SSX2IP (Afadin- and alpha-actinin-binding protein), Homo sapiens

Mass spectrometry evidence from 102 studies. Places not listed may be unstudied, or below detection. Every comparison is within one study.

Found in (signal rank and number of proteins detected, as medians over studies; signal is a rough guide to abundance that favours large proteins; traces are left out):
  colon goblet cells: no. 1400 of 6800 (1 study)
  dentate gyrus: no. 1500 of 4900 (1 study)
  testis: no. 1600 of 5700 (1 study)
  heart left ventricle: no. 1700 of 5500 (1 study)
  transplanted colon organoids: no. 2200 of 4700 (1 study)
  colon organoids: no. 3000 of 7500 (1 study)
  D283 Med cells: no. 3600 of 9600 (1 study)
  COR-L24 cells: no. 3400 of 8500 (1 study)
  MIA PaCa-2 cells: no. 3200 of 7000 (1 study)
  glioma stem cells: no. 3500 of 7000 (1 study)
  LNCaP cells: no. 3300 of 6300 (1 study)
  Flp-In 293 cells: no. 3900 of 7700 (1 study)
  melanoma cells: no. 3900 of 7400 (1 study)
  Flp-In T-REx 293 cells: no. 4100 of 8300 (1 study)
  MDA-MB-468 cells: no. 4800 of 11000 (1 study)
  K562 cells: no. 3900 of 7100 (11 studies, middle half 3400 to 4400)
  cancer cell lines: no. 3900 of 7300 (1 study)
  H460 cells: no. 3700 of 6500 (1 study)
  BT-20 cells: no. 4200 of 8100 (1 study)
  glioblastoma cells: no. 4400 of 8700 (2 studies, 3500 to 5400)
  BT-549 cells: no. 4200 of 7500 (1 study)
  HEK293 cells: no. 4600 of 8700 (7 studies, 4400 to 5700)
  HCT116 cells: no. 4600 of 8700 (5 studies, 3900 to 5500)
  SK-MEL-28 cells: no. 5200 of 11000 (1 study)
  HEK293T cells: no. 4400 of 7300 (9 studies, middle half 3700 to 5000)
  LS180 cells: no. 5400 of 11000 (1 study)
  1321N1 cells: no. 5400 of 11000 (1 study)
  A2780 cells: no. 4600 of 7300 (1 study)
  SH-SY5Y cells: no. 5100 of 8900 (2 studies, 4300 to 6000)
  A549 cells (Homo sapiens with Influenza A virus): no. 5100 of 8600 (1 study)
  HEK293 Flp-In cells: no. 5200 of 8400 (1 study)
  HT-29 cells: no. 5200 of 7500 (1 study)
  A549 cells: no. 5400 of 7900 (1 study)
  HepG2 cells: no. 5500 of 8200 (1 study)
  IMR-90 cells: no. 5700 of 8800 (1 study)
  NALM-6 cells: no. 5500 of 8100 (1 study)
  Merkel cell carcinoma xenograft tumor (Homo sapiens with Mus musculus): no. 6300 of 11000 (1 study)
  prefrontal cortex: no. 5700 of 8500 (1 study)
  T-REx-293 cells: no. 6000 of 8900 (1 study)
  prostate cancer cells: no. 6300 of 9600 (1 study)
  A375 cells: no. 6100 of 9000 (1 study)

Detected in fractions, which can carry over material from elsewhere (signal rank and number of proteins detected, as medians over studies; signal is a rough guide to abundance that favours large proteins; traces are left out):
  U2OS cells, SDS-insoluble fraction: no. 290 of 1000 (1 study)

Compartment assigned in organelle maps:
  high-density nucleosol, including ribosome: HCC827 cells, MCF7 cells, NCI-H322 cells
  centrosome: HEK293 cells

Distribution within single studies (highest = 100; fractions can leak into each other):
  BT-549 cells 100, HCC70 cells 61, HCC1937 cells 58, HCC1187 cells 53, down to HCC1569 cells 35
  HCC38 cells 100, BT-20 cells 75, HCC1419 cells 66, CAL-51 cells 60, down to MDA-MB-157 cells 36
  BT-549 cells 100, MDA-MB-468 cells 97, MDA-MB-453 cells 56, HCC1937 cells 55, down to HCC1599 cells 41
  HPB-ALL cells 100, TANOUE cells 88, KARPAS-45 cells 78, MOLT-4 cells 63, down to Kasumi-10 cells 20
  COR-L24 cells 100, KYSE-270 cells 5
  fractions of HEK293T cells: microsomes 100, REEP5-positive ER membrane vesicles 98, whole 55

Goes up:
  22Rv1 prostate cancer cells vs benign RWPE-1 cells, both in MEM [human 22Rv1 prostate cancer cells vs human RWPE-1 benign prostate epithelial cells]: 2-fold (n=3)
  differentiated cells vs stem cells [differentiated epithelial cells of human colon organoids grown in vitro vs stem cells of human colon organoids grown in vitro]: 4-fold (n=3)
  MLN4924 (2 µM, 24 h) vs DMSO [human HEK293T cells]: 1.5-fold (n=3)
  chronic heat stress 39 °C for 4 days vs 37 °C, Hsp90α knockout [human HEK293T cells]: 1.5-fold (n=3)
  MG132 vs DMSO in complete medium [human HEK293T cells]: 2.7-fold (n=4)
  MG132 vs DMSO in cysteine-free medium [human HEK293T cells]: 4.7-fold (n=4)
  day 1 vs day 0 of neuronal differentiation [H9 human embryonic stem cells differentiating into induced neurons by NGN2 induction]: 1.3-fold (n=2)
  10-fold excess cysteine vs complete medium (24 h) [human K562 cells]: 1.8-fold (n=4)
  large cell neuroendocrine carcinoma vs adenocarcinoma [early-stage non-small cell lung cancer tumours]: 2.3-fold (n=10)
  500 nM brequinar (7 days) vs DMSO [human PaTu-8902 pancreatic cancer cells]: 1.5-fold (n=3)
  5 uM brequinar (7 days) vs DMSO [human PaTu-8902 pancreatic cancer cells]: 1.6-fold (n=3)

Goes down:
  gefitinib (48 h) vs untreated, both with control siRNA [human A431 epidermoid carcinoma cells]: 1.4-fold (n=3)
  gefitinib (48 h) vs untreated, both with BCL6 siRNA [human A431 epidermoid carcinoma cells]: 1.4-fold (n=3)
  covalent PIN1 inhibitor CL41 vs DMSO [cultured human cells]: 1.4-fold (n=2)
  embryoid bodies vs iPSCs [embryoid bodies differentiated from human hi12 iPSCs vs human hi12 induced pluripotent stem cells]: 1.3-fold (n=3)
  auxin-induced UPF1 depletion (24 h) vs DMSO [human HCT116 cells with auxin-inducible degron-tagged UPF1]: 1.9-fold (n=4)
  indisulam (24 h) vs DMSO [human HCT116 cells]: 4.5-fold (n=6)
  BI03058451 (1 µM, 24 h) vs DMSO [human HEK293 cells]: 1.4-fold (n=3)
  chronic heat stress 39 °C for 1 day vs 37 °C, Hsp90β knockout [human HEK293T cells]: 1.5-fold (n=3)
  MARCHF6 knockout vs non-targeting control [human HEK293T cells]: 1.4-fold (n=3)
  diclofenac vs DMSO vehicle [human HepG2 hepatoma cells]: 2.8-fold (n=3)
  PHD2 and GSTP1 double knockout vs control [human HT29 colorectal cancer cells]: 1.9-fold (n=3)
  serum starvation (0.01% FBS, 1 day) vs complete medium [proliferative early-passage human IMR90 lung fibroblasts]: 1.6-fold (n=3)
  day 10 vs day 0 of neuronal differentiation [H9 human embryonic stem cells differentiating into induced neurons by NGN2 induction]: 1.3-fold (n=2)
  day 3 of neuronal differentiation vs undifferentiated iPSCs [human KOLF2.1J iPSCs differentiated into neurons in culture]: 1.8-fold (n=5)
  chronic BRAF-inhibitor resistant vs parental, both DMSO-treated [human K029A melanoma cells]: 1.7-fold (n=3)
  LNCaP prostate cancer cells vs benign RWPE-1 cells, both in MEM [human LNCaP prostate cancer cells vs human RWPE-1 benign prostate epithelial cells]: 2.1-fold (n=3)
  compound T (48 h) vs DMSO [human LNCaP cells]: 2-fold (n=3)
  palbociclib (7 days) vs DMSO, in serum-containing medium [human MDA-MB-231 breast cancer cells]: 1.5-fold (n=2)
  palbociclib (7 days) vs DMSO, serum-free medium for the last 24 h [human MDA-MB-231 breast cancer cells]: 1.5-fold (n=3)
  PC3 prostate cancer cells vs benign RWPE-1 cells, both in MEM [human PC3 prostate cancer cells vs human RWPE-1 benign prostate epithelial cells]: 1.6-fold (n=3)
  compound T (48 h) vs DMSO [human PC3 cells]: 1.9-fold (n=3)
  12 h after enzymatic dissociation vs undissociated monolayer [human induced pluripotent stem cell-derived retinal pigment epithelium monolayers]: 1.4-fold (n=3)
  48 h after enzymatic dissociation vs undissociated monolayer [human induced pluripotent stem cell-derived retinal pigment epithelium monolayers]: 1.4-fold (n=3)
  KSFM vs MEM culture medium in RWPE-1 cells [human RWPE-1 benign prostate epithelial cells]: 2-fold (n=3)
  differentiated vs undifferentiated, wild type [human SH-SY5Y neuroblastoma cells]: 2.2-fold (n=3)
  differentiation for 10 days vs undifferentiated, wild type [human SH-SY5Y neuroblastoma cells]: 3.8-fold (n=3)
  CDS2 knockout vs control sgRNA [human SK-MEL-2 melanoma cells]: 3.9-fold (n=4)
  hypoxia vs normoxia, both at pH 6.4 [human SW1222 colorectal cancer cells]: 2.5-fold (n=3)
  acidic pH 6.4 vs pH 7.4, both in hypoxia [human SW1222 colorectal cancer cells]: 2.4-fold (n=3)

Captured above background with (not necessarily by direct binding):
  GFP-USP11(C318S) pull-down vs GFP alone [anti-GFP pull-downs from human 293 cells]: quantified only in USP11 C318S (n=3)
  RAF1 catalytic domain-TurboID vs GFP-TurboID, both in full medium [streptavidin pull-downs of biotinylated proteins from human cells with doxycycline-inducible TurboID fusions]: 2.2-fold (n=3)
  RAF1 catalytic domain-TurboID vs GFP-TurboID, both amino acid starved for 30 min [streptavidin pull-downs of biotinylated proteins from human cells with doxycycline-inducible TurboID fusions]: 3-fold (n=3)
  biotin labeling vs no biotin, both after bafilomycin A1 pretreatment [streptavidin pull-downs from human cells expressing miniTurbo-OPTN-GFP]: 4.6-fold (n=4)
  GFP-NRBP1 pull-down vs wild-type cells (no GFP), untreated [anti-GFP pull-downs from human HEK293 cells]: 2.1-fold (n=5, technical repeats)
  GFP-NRBP1 pull-down vs wild-type cells (no GFP), both treated with 0.5 M sorbitol for 30 min [anti-GFP pull-downs from human HEK293 cells]: 2.2-fold (n=5, technical repeats)
  TurboID-RNF10 (24 h) pull-down vs TurboID-eGFP (6 h induction) pull-down [streptavidin pull-downs of biotinylated proteins from human HEK293 Flp-In cells expressing TurboID-RNF10 vs streptavidin pull-downs of biotinylated proteins from human HEK293 Flp-In cells expressing TurboID-eGFP]: 2.2-fold (n=3)
  VPS72 antibody IP vs GFP antibody IP [native mononucleosome chromatin immunoprecipitates from human HEK293T cells]: quantified only in VPS72 IP (n=2)
  TurboID-TRIM52 pull-down vs TurboID-EGFP pull-down, both untreated [streptavidin pull-downs of biotinylated proteins from human RKO cells expressing TurboID-TRIM52 vs streptavidin pull-downs of biotinylated proteins from human RKO cells expressing TurboID-EGFP]: 3.1-fold (n=3)

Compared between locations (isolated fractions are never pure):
  microsomes vs cell lysate [human HEK293T cells expressing cleavable epitope-tagged REEP5]: 1.7-fold higher (n=3)

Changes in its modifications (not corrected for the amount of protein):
  S29 phosphorylation (Q9Y2D8): 30 min anti-IgM stimulation vs unstimulated, both with DMSO solvent [human BL-2 Burkitt lymphoma cells]: 1.7-fold higher (n=2)
  S293 phosphorylation (Q9Y2D8): vvDD-IL2 vaccinia virus infection vs mock [human PANC-1 pancreatic carcinoma cells]: 1.5-fold lower (n=4)
  S293 phosphorylation (Q9Y2D8): copanlisib (24 h) vs vehicle control (24 h) [human pancreatic ductal adenocarcinoma cells]: 1.9-fold lower (n=3)
  S293 phosphorylation (Q9Y2D8): copanlisib plus subasumstat (24 h) vs vehicle control (24 h) [human pancreatic ductal adenocarcinoma cells]: 1.9-fold lower (n=3)
  S312 phosphorylation (Q9Y2D8): kinase-dead DYRK1A(K188R)-SFB vs wild-type DYRK1A-SFB overexpression [human RPE-1 retinal pigment epithelial cells]: 1.9-fold higher (n=4)
  S312 phosphorylation (Q9Y2D8): 8 days vs 0 min of differentiation [human pluripotent stem cells differentiating into cerebral organoids]: 1.3-fold higher (n=4)
  S452 phosphorylation (Q9Y2D8): glucagon vs vehicle [human hepatocellular carcinoma cells, phosphopeptide-enriched]: 5.3-fold higher (n=4)
  S452 phosphorylation (Q9Y2D8): DYRK1A(WT)-SFB overexpression vs parental [human RPE-1 retinal pigment epithelial cells]: 3-fold lower (n=4)
  S452 phosphorylation (Q9Y2D8): kinase-dead DYRK1A(K188R)-SFB vs wild-type DYRK1A-SFB overexpression [human RPE-1 retinal pigment epithelial cells]: 3.2-fold higher (n=4)
  S526 phosphorylation (Q9Y2D8): vvDD-IL2 vaccinia virus infection vs mock [human PANC-1 pancreatic carcinoma cells]: 1.5-fold lower (n=4)
  S536 phosphorylation (Q9Y2D8): DYRK1B-SFB overexpression (doxycycline, 36 h) vs DYRK1B control line [human RPE1 epithelial cells]: 3.7-fold lower (n=2)
  S536 and/or S540 phosphorylation (Q9Y2D8): PIM3 overexpression vs control [human liver cancer cells]: 2.1-fold lower (n=3)
  S536 and/or S540 phosphorylation (Q9Y2D8): DYRK1A(WT)-SFB overexpression vs parental [human RPE-1 retinal pigment epithelial cells]: 1.7-fold lower (n=4)
  S536 and/or S540 phosphorylation (Q9Y2D8): kinase-dead DYRK1A(K188R)-SFB vs wild-type DYRK1A-SFB overexpression [human RPE-1 retinal pigment epithelial cells]: 2.2-fold higher (n=4)
  S536 and/or S542 phosphorylation (Q9Y2D8): doxycycline-induced KRAS G12D vs vehicle [human iPSC-derived alveolar epithelial type 2 cells carrying doxycycline-inducible KRAS G12D]: 1.3-fold lower (n=4)